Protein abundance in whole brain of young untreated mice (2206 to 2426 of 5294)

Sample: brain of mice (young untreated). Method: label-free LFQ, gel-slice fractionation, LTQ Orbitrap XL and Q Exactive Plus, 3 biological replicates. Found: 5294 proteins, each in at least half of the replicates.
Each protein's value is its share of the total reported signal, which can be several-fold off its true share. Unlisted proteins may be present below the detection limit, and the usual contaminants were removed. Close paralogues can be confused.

| Rank | Gene | Protein id | Protein | Abundance (ppm) |
| --- | --- | --- | --- | --- |
| 2206 | Cldn11 | Q60771 | Claudin-11 | 24 |
| 2207 | Setd7 | Q8VHL1 | Histone-lysine N-methyltransferase SETD7 | 24 |
| 2208 | Ptpn9 | O35239 | Tyrosine-protein phosphatase non-receptor type 9 | 24 |
| 2209 | Czib | Q8BHG2 | CXXC motif containing zinc binding protein | 24 |
| 2210 | Wdr24 | Q8CFJ9 | GATOR2 complex protein WDR24 | 24 |
| 2211 | Isca1 | Q9D924 | Iron-sulfur cluster assembly 1 homolog, mitochondrial | 24 |
| 2212 | Grm1 | P97772 | Metabotropic glutamate receptor 1 | 24 |
| 2213 | Phkb | Q7TSH2 | Phosphorylase b kinase regulatory subunit beta | 24 |
| 2214 | Cetn2 | Q9R1K9 | Centrin-2 | 24 |
| 2215 | Papss1 | Q60967 | Bifunctional 3'-phosphoadenosine 5'-phosphosulfate synthase 1 | 24 |
| 2216 | Vldlr | P98156 | Very low-density lipoprotein receptor | 24 |
| 2217 | Abl2 | Q4JIM5 | Tyrosine-protein kinase ABL2 | 24 |
| 2218 | Drg2 | Q9QXB9 | Developmentally-regulated GTP-binding protein 2 | 24 |
| 2219 | Ppp1r12b | Q8BG95 | Protein phosphatase 1 regulatory subunit 12B | 23 |
| 2220 | Aacs | Q9D2R0 | Acetoacetyl-CoA synthetase | 23 |
| 2221 | Lcmt1 | A0A0U1RNF2 | Leucine carboxyl methyltransferase 1 | 23 |
| 2222 | Inpp5f | Q8CDA1 | Phosphatidylinositide phosphatase SAC2 | 23 |
| 2223 | Focad | A2AKG8 | Focadhesin | 23 |
| 2224 | Gss | P51855 | Glutathione synthetase | 23 |
| 2225 | Hdac4 | Q6NZM9 | Histone deacetylase 4 | 23 |
| 2226 | Akr1e2 | Q9DCT1 | 1,5-anhydro-D-fructose reductase | 23 |
| 2227 | Carmil1 | Q6EDY6 | F-actin-uncapping protein LRRC16A | 23 |
| 2228 | Trappc1 | Q5NCF2 | Trafficking protein particle complex subunit 1 | 23 |
| 2229 | Phka1 | P18826 | Phosphorylase b kinase regulatory subunit alpha, skeletal muscle isoform | 23 |
| 2230 | Itgb1 | P09055 | Integrin beta-1 | 23 |
| 2231 | Lgals1 | P16045 | Galectin-1 | 23 |
| 2232 | Samm50 | Q8BGH2 | Sorting and assembly machinery component 50 homolog | 23 |
| 2233 | Emc1 | Q8C7X2 | ER membrane protein complex subunit 1 | 23 |
| 2234 | Abhd11 | Q8K4F5 | sn-1-specific diacylglycerol lipase ABHD11 | 23 |
| 2235 | Tbca | P48428 | Tubulin-specific chaperone A | 23 |
| 2236 | Sec31b | Q3TZ89 | Protein transport protein Sec31B | 23 |
| 2237 | Mtss2 | Q6P9S0 | Protein MTSS 2 | 23 |
| 2238 | Gnpda1 | O88958 | Glucosamine-6-phosphate deaminase 1 | 23 |
| 2239 | Fn3k | Q9ER35 | Fructosamine-3-kinase | 23 |
| 2240 | Fgf1 | P61148 | Fibroblast growth factor 1 | 23 |
| 2241 | Xirp2 | Q4U4S6 | Xin actin-binding repeat-containing protein 2 | 23 |
| 2242 | Mia3 | Q8BI84 | Transport and Golgi organization protein 1 homolog | 23 |
| 2243 | Sez6l | Q6P1D5 | Seizure 6-like protein | 23 |
| 2244 | Herc4 | Q6PAV2 | Probable E3 ubiquitin-protein ligase HERC4 | 23 |
| 2245 | Ccdc6 | D3YZP9 | Coiled-coil domain-containing protein 6 | 23 |
| 2246 | Hip1 | Q8VD75 | Huntingtin-interacting protein 1 | 23 |
| 2247 | Ranbp9 | P69566 | Ran-binding protein 9 | 23 |
| 2248 | Dag1 | Q62165 | Dystroglycan 1 | 23 |
| 2249 | Alyref/Alyref2 | O08583 | THO complex subunit 4 | 23 |
| 2250 | Chchd3 | Q9CRB9 | MICOS complex subunit Mic19 | 23 |
| 2251 | Ppm1g | Q61074 | Protein phosphatase 1G | 23 |
| 2252 | Hnrnpl | Q8R081 | Heterogeneous nuclear ribonucleoprotein L | 23 |
| 2253 | Cit | P49025 | Citron Rho-interacting kinase | 23 |
| 2254 | Gfap | P03995 | Glial fibrillary acidic protein | 23 |
| 2255 | Mmab | Q9D273 | Corrinoid adenosyltransferase MMAB | 23 |
| 2256 | Vcam1 | P29533 | Vascular cell adhesion protein 1 | 23 |
| 2257 | Mix23 | Q8R3Q6 | Protein MIX23 | 22 |
| 2258 | Vps25 | Q9CQ80 | Vacuolar protein-sorting-associated protein 25 | 22 |
| 2259 | Gng4 | P50153 | Guanine nucleotide-binding protein G(I)/G(S)/G(O) subunit gamma-4 | 22 |
| 2260 | Slirp | Q9D8T7 | SRA stem-loop-interacting RNA-binding protein, mitochondrial | 22 |
| 2261 | Gabra4 | Q9D6F4 | Gamma-aminobutyric acid receptor subunit alpha-4 | 22 |
| 2262 | Pacs2 | Q3V3Q7 | Phosphofurin acidic cluster sorting protein 2 | 22 |
| 2263 | Scyl1 | Q9EQC5 | N-terminal kinase-like protein | 22 |
| 2264 | Kcnma1 | Q08460 | Calcium-activated potassium channel subunit alpha-1 | 22 |
| 2265 | Magi2 | Q9WVQ1 | Membrane-associated guanylate kinase, WW and PDZ domain-containing protein 2 | 22 |
| 2266 | Abcb7 | Q61102 | Iron-sulfur clusters transporter ABCB7, mitochondrial | 22 |
| 2267 | Sh3bgrl2 | Q8BG73 | SH3 domain-binding glutamic acid-rich-like protein 2 | 22 |
| 2268 | Rasal2 | E9PW37 | RAS protein activator like 2 | 22 |
| 2269 | Ruvbl2 | Q9WTM5 | RuvB-like 2 | 22 |
| 2270 | Sh3gl3 | Q62421 | Endophilin-A3 | 22 |
| 2271 | Tom1 | O88746 | Target of Myb1 membrane trafficking protein | 22 |
| 2272 | Gbf1 | Q6DFZ1 | Golgi-specific brefeldin A-resistance guanine nucleotide exchange factor 1 | 22 |
| 2273 | Usp11 | Q99K46 | Ubiquitin carboxyl-terminal hydrolase 11 | 22 |
| 2274 | Acsl4 | Q9QUJ7 | Long-chain-fatty-acid--CoA ligase 4 | 22 |
| 2275 | Impdh2 | P24547 | Inosine-5'-monophosphate dehydrogenase 2 | 22 |
| 2276 | Slc9a6 | A1L3P4 | Sodium/hydrogen exchanger 6 | 22 |
| 2277 | Lrrc40 | Q9CRC8 | Leucine-rich repeat-containing protein 40 | 22 |
| 2278 | Eef1e1 | Q9D1M4 | Eukaryotic translation elongation factor 1 epsilon-1 | 22 |
| 2279 | Anp32b | Q9EST5 | Acidic leucine-rich nuclear phosphoprotein 32 family member B | 22 |
| 2280 | Ppil1 | Q9D0W5 | Peptidyl-prolyl cis-trans isomerase-like 1 | 22 |
| 2281 | Atat1 | Q8K341 | Alpha-tubulin N-acetyltransferase 1 | 22 |
| 2282 | Ddi2 | A2ADY9 | Protein DDI1 homolog 2 | 22 |
| 2283 | Pmm2 | Q9Z2M7 | Phosphomannomutase 2 | 22 |
| 2284 | Nucb1 | Q02819 | Nucleobindin-1 | 22 |
| 2285 | Oscp1 | Q8BHW2 | Protein OSCP1 | 22 |
| 2286 | Tusc2 | Q9WVF8 | Tumor suppressor candidate 2 | 22 |
| 2287 | Lmtk3 | Q5XJV6 | Serine/threonine-protein kinase LMTK3 | 22 |
| 2288 | Eif5 | P59325 | Eukaryotic translation initiation factor 5 | 22 |
| 2289 | Pts | Q9R1Z7 | 6-pyruvoyl tetrahydrobiopterin synthase | 22 |
| 2290 | Ddost | O54734 | Dolichyl-diphosphooligosaccharide--protein glycosyltransferase 48 kDa subunit | 22 |
| 2291 | Kctd6 | Q8BNL5 | BTB/POZ domain-containing protein KCTD6 | 22 |
| 2292 | Ptprn | Q60673 | Receptor-type tyrosine-protein phosphatase-like N | 22 |
| 2293 | Ppp6r3 | Q922D4 | Serine/threonine-protein phosphatase 6 regulatory subunit 3 | 22 |
| 2294 | Rpl36 | P47964 | Large ribosomal subunit protein eL36 | 22 |
| 2295 | Glrx5 | Q80Y14 | Glutaredoxin-related protein 5, mitochondrial | 22 |
| 2296 | Kif13b | E9Q4K7 | Kinesin family member 13B | 22 |
| 2297 | Chat | Q03059 | Choline O-acetyltransferase | 21 |
| 2298 | Ehbp1 | Q69ZW3 | EH domain-binding protein 1 | 21 |
| 2299 | Timm8b | P62077 | Mitochondrial import inner membrane translocase subunit Tim8 B | 21 |
| 2300 | Pdk2 | Q9JK42 | [Pyruvate dehydrogenase (acetyl-transferring)] kinase isozyme 2, mitochondrial | 21 |
| 2301 | Aspscr1 | Q8VBT9 | Tether containing UBX domain for GLUT4 | 21 |
| 2302 | Svop | Q8BFT9 | Synaptic vesicle 2-related protein | 21 |
| 2303 | Prrt1 | O35449 | Proline-rich transmembrane protein 1 | 21 |
| 2304 | Dock9 | Q8BIK4 | Dedicator of cytokinesis protein 9 | 21 |
| 2305 | Gucy1a1 | Q9ERL9 | Guanylate cyclase soluble subunit alpha-1 | 21 |
| 2306 | Nt5c3a | Q9D020 | Cytosolic 5'-nucleotidase 3A | 21 |
| 2307 | Psme2 | P97372 | Proteasome activator complex subunit 2 | 21 |
| 2308 | Ago2 | Q8CJG0 | Protein argonaute-2 | 21 |
| 2309 | Wdr48 | Q8BH57 | WD repeat-containing protein 48 | 21 |
| 2310 | Serpina1e | Q00898 | Alpha-1-antitrypsin 1-5 | 21 |
| 2311 | Anp32e | P97822 | Acidic leucine-rich nuclear phosphoprotein 32 family member E | 21 |
| 2312 | Nit2 | Q9JHW2 | Omega-amidase NIT2 | 21 |
| 2313 | Cbs | Q91WT9 | Cystathionine beta-synthase | 21 |
| 2314 | Inpp5j | P59644 | Phosphatidylinositol 4,5-bisphosphate 5-phosphatase A | 21 |
| 2315 | Snrpe | P62305 | Small nuclear ribonucleoprotein E | 21 |
| 2316 | Hcn1 | O88704 | Potassium/sodium hyperpolarization-activated cyclic nucleotide-gated channel 1 | 21 |
| 2317 | Akap10 | O88845 | A-kinase anchor protein 10, mitochondrial | 21 |
| 2318 | Sorl1 | O88307 | Sortilin-related receptor | 21 |
| 2319 | Vps28 | Q9D1C8 | Vacuolar protein sorting-associated protein 28 homolog | 21 |
| 2320 | Abhd14b | Q8VCR7 | Putative protein-lysine deacylase ABHD14B | 21 |
| 2321 | Snx6 | Q6P8X1 | Sorting nexin-6 | 21 |
| 2322 | Scn1a | A2APX8 | Sodium channel protein type 1 subunit alpha | 21 |
| 2323 | Srsf2 | Q62093 | Serine/arginine-rich splicing factor 2 | 21 |
| 2324 | Ssbp1 | Q9CYR0 | Single-stranded DNA-binding protein, mitochondrial | 21 |
| 2325 | Lcp1 | Q61233 | Plastin-2 | 21 |
| 2326 | Gria3 | Q9Z2W9 | Glutamate receptor 3 | 21 |
| 2327 | Tubgcp3 | P58854 | Gamma-tubulin complex component 3 | 21 |
| 2328 | Ccar1 | Q8CH18 | Cell division cycle and apoptosis regulator protein 1 | 21 |
| 2329 | Cbx3 | P23198 | Chromobox protein homolog 3 | 21 |
| 2330 | Ppfia4 | B8QI36 | Liprin-alpha 4 | 21 |
| 2331 | Slc44a2 | Q8BY89 | Choline transporter-like protein 2 | 21 |
| 2332 | Rbbp4 | Q60972 | Histone-binding protein RBBP4 | 21 |
| 2333 | Stub1 | Q9WUD1 | E3 ubiquitin-protein ligase CHIP | 21 |
| 2334 | Akt3 | Q9WUA6 | RAC-gamma serine/threonine-protein kinase | 21 |
| 2335 | Serpina1a/Serpina1c | P07758 | Alpha-1-antitrypsin 1-1 | 20 |
| 2336 | Hdhd3 | Q9CYW4 | Haloacid dehalogenase-like hydrolase domain-containing protein 3 | 20 |
| 2337 | Ak2 | Q9WTP6 | Adenylate kinase 2, mitochondrial | 20 |
| 2338 | Cyb5r1 | Q9DB73 | NADH-cytochrome b5 reductase 1 | 20 |
| 2339 | Opa3 | Q505D7 | Optic atrophy 3 protein homolog | 20 |
| 2340 | Pcbd1 | P61458 | Pterin-4-alpha-carbinolamine dehydratase | 20 |
| 2341 | Slc27a1 | Q60714 | Long-chain fatty acid transport protein 1 | 20 |
| 2342 | Mtmr9 | Q9Z2D0 | Myotubularin-related protein 9 | 20 |
| 2343 | Ckap4 | Q8BMK4 | Cytoskeleton-associated protein 4 | 20 |
| 2344 | Mblac2 | Q8BL86 | Acyl-coenzyme A thioesterase MBLAC2 | 20 |
| 2345 | Fgd4 | Q91ZT5 | FYVE, RhoGEF and PH domain-containing protein 4 | 20 |
| 2346 | Trip11 | E9Q512 | Thyroid hormone receptor interactor 11 | 20 |
| 2347 | Specc1 | Q5SXY1 | Cytospin-B | 20 |
| 2348 | Vps13d | B1ART2 | Vacuolar protein sorting 13D | 20 |
| 2349 | Fxyd7 | P59648 | FXYD domain-containing ion transport regulator 7 | 20 |
| 2350 | Faf2 | Q3TDN2 | FAS-associated factor 2 | 20 |
| 2351 | Rock1 | P70335 | Rho-associated protein kinase 1 | 20 |
| 2352 | Gabrg2 | P22723 | Gamma-aminobutyric acid receptor subunit gamma-2 | 20 |
| 2353 | Svip | Q3UZP4 | Small VCP/p97-interacting protein | 20 |
| 2354 | Prmt1 | Q9JIF0 | Protein arginine N-methyltransferase 1 | 20 |
| 2355 | Cnot9 | Q9JKY0 | CCR4-NOT transcription complex subunit 9 | 20 |
| 2356 | Tamm41 | Q3TUH1 | Phosphatidate cytidylyltransferase, mitochondrial | 20 |
| 2357 | Apoa4 | P06728 | Apolipoprotein A-IV | 20 |
| 2358 | Hsd17b11 | Q9EQ06 | Estradiol 17-beta-dehydrogenase 11 | 20 |
| 2359 | Eftud2 | O08810 | 116 kDa U5 small nuclear ribonucleoprotein component | 20 |
| 2360 | Hp1bp3 | Q3TEA8 | Heterochromatin protein 1-binding protein 3 | 20 |
| 2361 | Ralbp1 | Q62172 | RalA-binding protein 1 | 20 |
| 2362 | Itga6 | Q61739 | Integrin alpha-6 | 20 |
| 2363 | Vps33b | P59016 | Vacuolar protein sorting-associated protein 33B | 20 |
| 2364 | Cyld | Q80TQ2 | Ubiquitin carboxyl-terminal hydrolase CYLD | 20 |
| 2365 | Clmn | Q8C5W0 | Calmin | 20 |
| 2366 | Mycbp2 | Q7TPH6 | E3 ubiquitin-protein ligase MYCBP2 | 20 |
| 2367 | Q91V76 | Q91V76 | Ester hydrolase C11orf54 homolog | 20 |
| 2368 | Pik3r2 | O08908 | Phosphatidylinositol 3-kinase regulatory subunit beta | 20 |
| 2369 | Hid1 | Q8R1F6 | Protein HID1 | 20 |
| 2370 | Map7 | O88735 | Ensconsin | 20 |
| 2371 | Uchl5 | Q9WUP7 | Ubiquitin carboxyl-terminal hydrolase isozyme L5 | 20 |
| 2372 | Eif2b5 | Q8CHW4 | Translation initiation factor eIF2B subunit epsilon | 20 |
| 2373 | Pcyt2 | Q922E4 | Ethanolamine-phosphate cytidylyltransferase | 20 |
| 2374 | Slc6a7 | Q6PGE7 | Sodium-dependent proline transporter | 20 |
| 2375 | Rnf40 | Q3U319 | E3 ubiquitin-protein ligase BRE1B | 20 |
| 2376 | Vps4a | Q8VEJ9 | Vacuolar protein sorting-associated protein 4A | 20 |
| 2377 | Dtymk | P97930 | Thymidylate kinase | 20 |
| 2378 | Eif2b4 | Q61749 | Translation initiation factor eIF2B subunit delta | 20 |
| 2379 | Tmem263 | Q9DAM7 | Transmembrane protein 263 | 20 |
| 2380 | Fam120c | Q8C3F2 | Constitutive coactivator of PPAR-gamma-like protein 2 | 20 |
| 2381 | Bles03 | Q8VD62 | UPF0696 protein C11orf68 homolog | 20 |
| 2382 | Fuom | Q8R2K1 | Fucose mutarotase | 20 |
| 2383 | Ppp2r5a | Q6PD03 | Serine/threonine-protein phosphatase 2A 56 kDa regulatory subunit alpha isoform | 20 |
| 2384 | Tigar | Q8BZA9 | Fructose-2,6-bisphosphatase TIGAR | 20 |
| 2385 | Crnkl1 | P63154 | Crooked neck-like protein 1 | 20 |
| 2386 | Plxna2 | P70207 | Plexin-A2 | 20 |
| 2387 | Herc1 | E9PZP8 | HECT-type E3 ubiquitin transferase | 20 |
| 2388 | Hpcal1 | P62748 | Hippocalcin-like protein 1 | 20 |
| 2389 | Coq7 | P97478 | NADPH-dependent 3-demethoxyubiquinone 3-hydroxylase, mitochondrial | 20 |
| 2390 | Mecr | Q9DCS3 | Enoyl-[acyl-carrier-protein] reductase, mitochondrial | 19 |
| 2391 | Dmxl1 | Q6PNC0 | DmX-like protein 1 | 19 |
| 2392 | Qki | Q9QYS9 | KH domain-containing RNA-binding protein QKI | 19 |
| 2393 | Mtcl1 | Q3UHU5 | Microtubule cross-linking factor 1 | 19 |
| 2394 | Pdk1 | Q8BFP9 | [Pyruvate dehydrogenase (acetyl-transferring)] kinase isozyme 1, mitochondrial | 19 |
| 2395 | Mcf2l | Q64096 | Guanine nucleotide exchange factor DBS | 19 |
| 2396 | Eif3j1/Eif3j2 | Q3UGC7 | Eukaryotic translation initiation factor 3 subunit J-A | 19 |
| 2397 | Dctn6 | Q9WUB4 | Dynactin subunit 6 | 19 |
| 2398 | Itih3 | Q61704 | Inter-alpha-trypsin inhibitor heavy chain H3 | 19 |
| 2399 | Ap1s1 | P61967 | AP-1 complex subunit sigma-1A | 19 |
| 2400 | Mtnd4 | P03911 | NADH-ubiquinone oxidoreductase chain 4 | 19 |
| 2401 | Macrod2 | Q3UYG8 | ADP-ribose glycohydrolase MACROD2 | 19 |
| 2402 | Edc4 | Q3UJB9 | Enhancer of mRNA-decapping protein 4 | 19 |
| 2403 | Xpot | Q9CRT8 | Exportin-T | 19 |
| 2404 | Plxnc1 | Q9QZC2 | Plexin-C1 | 19 |
| 2405 | Sf3a1 | Q8K4Z5 | Splicing factor 3A subunit 1 | 19 |
| 2406 | Pitpnm3 | Q3UHE1 | Membrane-associated phosphatidylinositol transfer protein 3 | 19 |
| 2407 | Ppp1r12c | Q3UMT1 | Protein phosphatase 1 regulatory subunit 12C | 19 |
| 2408 | Sgsm2 | Q80U12 | Small G protein signaling modulator 2 | 19 |
| 2409 | Ankrd28 | Q505D1 | Serine/threonine-protein phosphatase 6 regulatory ankyrin repeat subunit A | 19 |
| 2410 | Ggps1 | Q9WTN0 | Geranylgeranyl pyrophosphate synthase | 19 |
| 2411 | Dgki | D3YWQ0 | Diacylglycerol kinase iota | 19 |
| 2412 | Denr | Q9CQJ6 | Density-regulated protein | 19 |
| 2413 | Nudt16 | Q6P3D0 | U8 snoRNA-decapping enzyme | 19 |
| 2414 | C1qb | P14106 | Complement C1q subcomponent subunit B | 19 |
| 2415 | Snrnp200 | Q6P4T2 | U5 small nuclear ribonucleoprotein 200 kDa helicase | 19 |
| 2416 | Gstt1 | Q64471 | Glutathione S-transferase theta-1 | 19 |
| 2417 | Elp3 | Q9CZX0 | Elongator complex protein 3 | 19 |
| 2418 | Cisd2 | Q9CQB5 | CDGSH iron-sulfur domain-containing protein 2 | 19 |
| 2419 | Rabif | Q91X96 | Guanine nucleotide exchange factor MSS4 | 19 |
| 2420 | Arhgef11 | Q68FM7 | Rho guanine nucleotide exchange factor 11 | 19 |
| 2421 | Zzef1 | Q5SSH7 | Zinc finger ZZ-type and EF-hand domain-containing protein 1 | 19 |
| 2422 | Wnk1 | P83741 | Serine/threonine-protein kinase WNK1 | 19 |
| 2423 | Cd9 | P40240 | CD9 antigen | 19 |
| 2424 | Ptgr2 | Q8VDQ1 | Prostaglandin reductase 2 | 19 |
| 2425 | Ddhd1 | Q80YA3 | Phospholipase DDHD1 | 19 |
| 2426 | Fga | E9PV24 | Fibrinogen alpha chain | 19 |